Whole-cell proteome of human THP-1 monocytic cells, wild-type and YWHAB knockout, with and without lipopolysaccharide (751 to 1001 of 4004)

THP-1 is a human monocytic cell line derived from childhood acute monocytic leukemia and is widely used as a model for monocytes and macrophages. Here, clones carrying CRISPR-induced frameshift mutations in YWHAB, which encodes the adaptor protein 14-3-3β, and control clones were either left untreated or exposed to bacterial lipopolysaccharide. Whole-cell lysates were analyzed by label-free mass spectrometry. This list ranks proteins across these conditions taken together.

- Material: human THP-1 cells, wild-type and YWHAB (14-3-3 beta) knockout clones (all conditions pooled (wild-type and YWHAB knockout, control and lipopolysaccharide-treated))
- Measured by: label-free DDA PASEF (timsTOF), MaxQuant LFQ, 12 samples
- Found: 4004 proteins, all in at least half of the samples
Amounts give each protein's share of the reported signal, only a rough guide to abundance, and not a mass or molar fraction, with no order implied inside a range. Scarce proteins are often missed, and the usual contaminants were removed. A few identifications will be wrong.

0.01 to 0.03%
- ACADM
- ACIN1
- ACSL4
- ACTBL2
- ADH5
- AHNAK
- AKR1A1
- AKR1B1
- ALDH9A1
- ANXA1
- ANXA7
- AP3M1
- ARCN1
- ARF1/ARF3
- ARFGAP2
- ARHGAP1
- ARHGEF1
- ARL8B
- ATP5F1D
- ATP5MF
- BAG2
- BANF1
- BAX
- BCAP31
- BOLA2
- BROX
- BTF3L4
- CARM1
- CDC40
- CDK1
- CHMP4A
- CHMP5
- CKAP4
- CLNS1A
- CLTA
- CNPY3
- COIL
- COLGALT1
- COPB1
- COPS4
- CORO1C
- COTL1
- CPSF6
- CSK
- CSNK2B
- CSTF2
- CTSA
- CTSS
- DBNL
- DCTN2
- DCTPP1
- DDX1
- DDX46
- DLAT
- DLST
- DNAJC7
- DNAJC9
- DNMT1
- DYNC1H1
- DYNC1I2
- ECHDC1
- EIF1
- EIF2B2
- EIF3C/EIF3CL
- EIF3F
- EIF3G
- EIF3H
- EIF3L
- EIF4B
- EIF4G2
- EIF4H
- EIF5
- ERLIN1
- ETFB
- EWSR1
- FAH
- FAM107B
- FUBP3
- G3BP2
- GCN1
- GCSH
- GET3
- GGCT
- GOT1
- GOT2
- GRPEL1
- GSPT1
- GSTM3
- GTF2F1
- GTF2I
- GTSF1
- H2BC9/H2BC18
- HCFC1
- HDLBP
- HEBP2
- HLA-B
- HMGCS1
- HNRNPH3
- HNRNPUL1
- HNRNPUL2
- IARS2
- IDI1
- ISOC2
- ITPA
- JPT2
- KPNA4
- LMAN1
- LMAN2
- LSM12
- LSM7
- LTA4H
- LYPLA1
- MANF
- MARCKSL1
- MBD1
- MCTS1/MCTS2
- ME2
- METAP1
- MICAL1
- MT-ATP8
- MYCBP
- NAP1L4
- NDUFA4
- NDUFA5
- NDUFB4
- NDUFS3
- NHERF1
- NIT2
- NOMO2/NOMO3
- NOP14
- NOP2
- NOP56
- NOP58
- NSDHL
- NSUN2
- NUCB2
- NUDT1
- NUP62
- NXF1
- OCIAD1
- OGDH
- OTUB1
- P3H1
- PAFAH1B3
- PFDN5
- PFKL
- PFKP
- PGM2
- PGP
- PITRM1
- PLD3
- PLD4
- PLEK
- POLE3
- POLE4
- POLR1C
- PPA2
- PPP1CC
- PPP5C
- PREP
- PRIM1
- PRMT1
- PRRC2C
- PRUNE1
- PSMB2
- PSMB6
- PSMB7
- PSMC4
- PSMC5
- PSMD1
- PSMD13
- PSMD14
- PSMD4
- PSMD6
- PSMD7
- PTPRC
- RAB10
- RAB5C
- RAB6A/RAB6B
- RAC1/RAC3
- RANBP1
- RANGAP1
- RBBP7
- RCC1
- RFC2
- RNASE2
- RNASEH2B
- RNPS1
- RPA1
- RPL37
- RSL1D1
- RTCB
- SAFB
- SEC31A
- SEPTIN7
- SF1
- SF3A1
- SF3B4
- SKIC8
- SLC1A5
- SLC3A2
- SLIRP
- SLTM
- SMC3
- SNRPF
- SOD2
- SON
- SQOR
- SRCAP
- SRM
- SRP72
- SRPRB
- SRRM2
- SRRT
- SSR3
- SSRP1
- STXBP2
- SUMO1
- SUPT16H
- TFG
- TFRC
- TMED9
- TMX1
- TNPO1
- TOMM40
- TOMM6
- TOP2B
- TRMT112
- TRRAP
- TXNDC17
- TXNRD2
- UAP1
- UBAP2L
- UBE2K
- UBE2L3
- UBE2M
- UBQLN1
- UCHL3
- UCHL5
- UFC1
- UFM1
- UHRF1
- UMPS
- UPF1
- UQCRFS1
- USP14
- VCL
- VPS29
- WDFY1
- XPO1
- XRN1